== Streptolysin O versus GFP pull-down from 10% diluted human plasma ==

A tagged form of streptolysin O, the pore-forming toxin of Streptococcus pyogenes, was immobilised on Strep-Tactin resin and incubated with pooled human plasma diluted to 10% in saline buffer. A tagged green fluorescent protein served as a negative-control bait. Captured proteins were eluted with biotin and quantified by label-free data-dependent mass spectrometry.

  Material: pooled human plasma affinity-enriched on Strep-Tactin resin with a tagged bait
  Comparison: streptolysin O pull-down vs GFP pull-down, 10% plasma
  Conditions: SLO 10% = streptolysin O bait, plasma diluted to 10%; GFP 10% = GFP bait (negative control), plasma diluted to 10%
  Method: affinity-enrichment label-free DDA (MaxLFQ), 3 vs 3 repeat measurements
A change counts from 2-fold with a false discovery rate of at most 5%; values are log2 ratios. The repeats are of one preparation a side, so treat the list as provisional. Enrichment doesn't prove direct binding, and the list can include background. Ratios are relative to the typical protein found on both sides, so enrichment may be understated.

Of 41 proteins tested, 16 were enriched.

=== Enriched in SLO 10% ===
symbol	protein_id	name	log2_fold_change	consistent_replicates
IGLC3/IGLC2	P0DOY3	Immunoglobulin lambda constant 3	+4.4	3/3
IGHG1	P01857	Immunoglobulin heavy constant gamma 1	+4.3	3/3
APOE	P02649	Apolipoprotein E	+3.5	3/3
IGHG3	P01860	Immunoglobulin heavy constant gamma 3	+3.3	3/3
IGKC	P01834	Immunoglobulin kappa constant	+3.0	3/3
CLU	P10909	Clusterin	+2.0	3/3
IGHA1	P01876	Immunoglobulin heavy constant alpha 1	+1.9	3/3
PON1	P27169	Serum paraoxonase/arylesterase 1	+1.4	3/3
A2M	P01023	Alpha-2-macroglobulin	+1.0	3/3

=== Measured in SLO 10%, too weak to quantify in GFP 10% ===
gene_name	accession	name	replicates_detected
IGHG2	P01859	Immunoglobulin heavy constant gamma 2	3/3
IGKV3-20	P01619	Immunoglobulin kappa variable 3-20	3/3
IGLL5/IGLC1	B9A064	Immunoglobulin lambda-like polypeptide 5	3/3
IGHG4	P01861	Immunoglobulin heavy constant gamma 4	3/3
IGLV3-27	P01718	Immunoglobulin lambda variable 3-27	3/3
IGHV3-7/IGHV3-21/IGHV3-48/…	P01780	Immunoglobulin heavy variable 3-7	3/3
IGHV3-30-5/IGHV3-30/IGHV3-23	P0DP03	Immunoglobulin heavy variable 3-30-5	3/3

Immunoglobulin constant and variable chains lead the list, consistent with circulating antibodies against the toxin in pooled donor plasma. Apolipoprotein E (11.3-fold), clusterin (4.1-fold) and paraoxonase 1 (2.7-fold) are all proteins carried on plasma lipoprotein particles, and the toxin is known to bind cholesterol.